== Vitis vinifera VIT_03s0063g02100, Dolichyl-diphosphooligosaccharide--protein glycosyltransferase 48 kDa subunit ==

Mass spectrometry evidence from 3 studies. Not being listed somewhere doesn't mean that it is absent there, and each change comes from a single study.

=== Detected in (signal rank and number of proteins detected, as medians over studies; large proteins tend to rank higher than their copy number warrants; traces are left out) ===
* leaf petiole | #370 of 3900 (1 study)
* leaf petiole (Vitis vinifera with Grapevine red blotch virus) | #380 of 4000 (1 study)
* young leaf (Vitis vinifera with Grapevine red blotch virus) | #440 of 2400 (1 study)
* berry skin | #310 of 1000 (1 study)
* young leaf | #470 of 2400 (1 study)
* berry skin (Vitis vinifera with Vitis labrusca) | #290 of 820 (1 study)
* berry skin (Vitis vinifera with Vitis berlandieri with Vitis riparia) | #360 of 1000 (1 study)
* leaf (Vitis vinifera with Grapevine red blotch virus) | #780 of 3000 (1 study)
* berry mesocarp | #620 of 1400 (1 study)
* leaf | #920 of 2900 (1 study)

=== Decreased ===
* veraison vs pre-veraison [berry mesocarp of Niagara Rosada grapevine]: 2.2-fold (n=3)
* post-veraison vs pre-veraison [berry mesocarp of Niagara Rosada grapevine]: 2.1-fold (n=3)